Title: I79_011923 – Small ribosomal subunit protein uS15 in Cricetulus griseus

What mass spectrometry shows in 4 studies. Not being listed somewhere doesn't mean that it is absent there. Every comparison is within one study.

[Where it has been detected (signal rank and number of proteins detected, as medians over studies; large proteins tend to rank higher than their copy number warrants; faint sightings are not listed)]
* CHO-K1GS cells: rank 140 of 4700 (1 study)
* CHO-K1 cells: rank 350 of 4400 (3 studies, 94 to 1500)

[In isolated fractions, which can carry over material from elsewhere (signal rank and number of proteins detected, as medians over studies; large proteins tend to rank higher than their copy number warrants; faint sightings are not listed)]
* CHO cells, subcellular fractions pooled: rank 93 of 4600 (1 study)